**VIT_17s0000g00920 (Glutamate decarboxylase), Vitis vinifera**

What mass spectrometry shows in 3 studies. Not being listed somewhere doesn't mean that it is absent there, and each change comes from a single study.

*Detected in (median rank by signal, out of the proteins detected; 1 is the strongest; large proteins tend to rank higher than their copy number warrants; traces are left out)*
* berry skin (Vitis vinifera with Vitis berlandieri with Vitis riparia) — #66 of 1000 (1 study)
* berry skin — #88 of 1000 (1 study)
* berry skin (Vitis vinifera with Vitis labrusca) — #91 of 820 (1 study)
* berry mesocarp — #250 of 1400 (1 study)
* leaf petiole (Vitis vinifera with Grapevine red blotch virus) — #770 of 4000 (1 study)
* leaf petiole — #870 of 3900 (1 study)
* leaf (Vitis vinifera with Grapevine red blotch virus) — #1400 of 3000 (1 study)
* leaf — #1900 of 2900 (1 study)

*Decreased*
* berry mesocarp of Niagara Rosada grapevine; post-veraison vs veraison: 1.6x (n=3)